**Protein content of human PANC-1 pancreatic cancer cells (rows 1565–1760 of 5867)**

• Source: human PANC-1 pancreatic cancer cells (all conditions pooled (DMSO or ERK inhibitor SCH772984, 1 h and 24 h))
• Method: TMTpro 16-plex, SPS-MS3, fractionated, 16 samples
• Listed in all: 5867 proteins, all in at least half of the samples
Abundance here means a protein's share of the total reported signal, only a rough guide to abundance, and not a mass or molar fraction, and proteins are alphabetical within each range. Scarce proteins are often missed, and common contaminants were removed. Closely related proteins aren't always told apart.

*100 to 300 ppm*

| gene | accession |
| --- | --- |
| AGO2 | Q9UKV8 |
| BOP1 | Q14137 |
| DRG2 | P55039 |
| NDUFA8 | P51970 |
| NMD3 | Q96D46 |
| NMT1 | P30419 |
| NUP50 | Q9UKX7 |
| PEA15 | Q15121 |
| PSIP1 | O75475 |
| PYCR1 | P32322 |
| SCRIB | Q14160 |
| SMAD3 | P84022 |
| TAX1BP1 | Q86VP1 |
| VTA1 | Q9NP79 |
| WASHC4 | Q2M389 |

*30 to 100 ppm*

| gene | protein id |
| --- | --- |
| ABCF3 | Q9NUQ8 |
| ACSL1 | P33121 |
| AK1 | P00568 |
| AKAP1 | Q92667 |
| ANKFY1 | Q9P2R3 |
| AP1M1 | Q9BXS5 |
| APP | P05067 |
| AQR | O60306 |
| ARAF | P10398 |
| ARHGAP35 | Q9NRY4 |
| ARHGAP4 | P98171 |
| ARPC5 | O15511 |
| ASAP2 | O43150 |
| ASF1A | Q9Y294 |
| ATAD3A | Q9NVI7 |
| ATP5F1C | P36542 |
| ATP5PB | P24539 |
| ATP5PO | P48047 |
| BCAS2 | O75934 |
| BYSL | Q13895 |
| C11orf68 | Q9H3H3 |
| CA8 | P35219 |
| CD81 | P60033 |
| CDC20 | Q12834 |
| CHAMP1 | Q96JM3 |
| CHCHD2/CHCHD2P9 | Q9Y6H1 |
| CHID1 | Q9BWS9 |
| CIP2A | Q8TCG1 |
| CIRBP | Q14011 |
| CISD2 | Q8N5K1 |
| CPSF1 | Q10570 |
| CPSF7 | Q8N684 |
| CRK | P46108 |
| CTSB | P07858 |
| DCUN1D1 | Q96GG9 |
| DDX12P | Q92771 |
| DIS3 | Q9Y2L1 |
| DNAJC10 | Q8IXB1 |
| DNAJC7 | Q99615 |
| DPP9 | Q86TI2 |
| EEF1E1 | O43324 |
| EGLN1 | Q9GZT9 |
| ENOPH1 | Q9UHY7 |
| ENSA | O43768 |
| EP300 | Q09472 |
| ERCC6L | Q2NKX8 |
| EWSR1 | Q01844 |
| EXOC3 | O60645 |
| FAF1 | Q9UNN5 |
| FKBP15 | Q5T1M5 |
| FKBP1A | P62942 |
| FRYL | O94915 |
| FTSJ3 | Q8IY81 |
| GAPVD1 | Q14C86 |
| GBA1 | P04062 |
| GCLC | P48506 |
| GGH | Q92820 |
| GNL1 | P36915 |
| GRN | P28799 |
| HEATR5A | Q86XA9 |
| HINT2 | Q9BX68 |
| HIP1 | O00291 |
| HMBS | P08397 |
| HSPA2 | P54652 |
| IFIT1 | P09914 |
| IFT25 | Q9Y547 |
| IGBP1 | P78318 |
| ILKAP | Q9H0C8 |
| ITCH | Q96J02 |
| KIF3B | O15066 |
| LIMS1 | P48059 |
| LUC7L3 | O95232 |
| M6PR | P20645 |
| MAGED2 | Q9UNF1 |
| MECP2 | P51608 |
| MPI | P34949 |
| MRPS18B | Q9Y676 |
| MRPS5 | P82675 |
| MRPS9 | P82933 |
| MTCH1 | Q9NZJ7 |
| MTX1 | Q13505 |
| MYO9B | Q13459 |
| NBN | O60934 |
| NCDN | Q9UBB6 |
| NCLN | Q969V3 |
| NDUFS2 | O75306 |
| NENF | Q9UMX5 |
| NIPBL | Q6KC79 |
| NLN | Q9BYT8 |
| NRBP1 | Q9UHY1 |
| NT5C2 | P49902 |
| NXF1 | Q9UBU9 |
| ORC3 | Q9UBD5 |
| OSBPL9 | Q96SU4 |
| PAPOLA | P51003 |
| PAPSS2 | O95340 |
| PBDC1 | Q9BVG4 |
| PEX11B | O96011 |
| PFDN1 | O60925 |
| PFKM | P08237 |
| PGM2L1 | Q6PCE3 |
| PHAX | Q9H814 |
| PHIP | Q8WWQ0 |
| PIK3C2A | O00443 |
| PIN4 | Q9Y237 |
| PLOD3 | O60568 |
| POLDIP3 | Q9BY77 |
| POLR1E | Q9GZS1 |
| POLR1G | O15446 |
| PPM1B | O75688 |
| PPP1R10 | Q96QC0 |
| PPP2R1B | P30154 |
| PPP6C | O00743 |
| PREPL | Q4J6C6 |
| PRKAA1 | Q13131 |
| PRP4K | Q13523 |
| PRPF4 | O43172 |
| PRRC1 | Q96M27 |
| PRXL2A | Q9BRX8 |
| PSMB7 | Q99436 |
| PTCD3 | Q96EY7 |
| PTPA | Q15257 |
| PYM1 | Q9BRP8 |
| RABEP2 | Q9H5N1 |
| RBBP4 | Q09028 |
| RPL26/RPL26L1 | P61254 |
| RPL35 | P42766 |
| RPS28 | P62857 |
| RPS6KA3 | P51812 |
| SAFB2 | Q14151 |
| SARNP | P82979 |
| SCAMP3 | O14828 |
| SEC24A | O95486 |
| SFXN1 | Q9H9B4 |
| SH3BP4 | Q9P0V3 |
| SHCBP1 | Q8NEM2 |
| SLC25A11 | Q02978 |
| SNRPA | P09012 |
| SORD | Q00796 |
| SPART | Q8N0X7 |
| SRSF4 | Q08170 |
| SRSF7 | Q16629 |
| STAMBP | O95630 |
| STOM | P27105 |
| STRN | O43815 |
| SYAP1 | Q96A49 |
| SYMPK | Q92797 |
| TACC1 | O75410 |
| TBK1 | Q9UHD2 |
| TEX264 | Q9Y6I9 |
| TFCP2 | Q12800 |
| THADA | Q6YHU6 |
| THUMPD1 | Q9NXG2 |
| TMEM205 | Q6UW68 |
| TMX3 | Q96JJ7 |
| TRIM47 | Q96LD4 |
| TRIP13 | Q15645 |
| TRMT112 | Q9UI30 |
| TRMT6 | Q9UJA5 |
| TSR1 | Q2NL82 |
| TYMP | P19971 |
| UBE2Z | Q9H832 |
| UBE4A | Q14139 |
| UBR5 | O95071 |
| UQCRFS1/UQCRFS1P1 | P47985 |
| UTP4 | Q969X6 |
| UTP6 | Q9NYH9 |
| VPS18 | Q9P253 |
| VPS37B | Q9H9H4 |
| WASHC5 | Q12768 |
| WDR12 | Q9GZL7 |
| WDR3 | Q9UNX4 |
| XAB2 | Q9HCS7 |
| XPO7 | Q9UIA9 |
| YAP1 | P46937 |
| YBX3 | P16989 |
| YKT6 | O15498 |
| ZC3H14 | Q6PJT7 |
| ZC3H18 | Q86VM9 |
| ZRANB2 | O95218 |
| ZW10 | O43264 |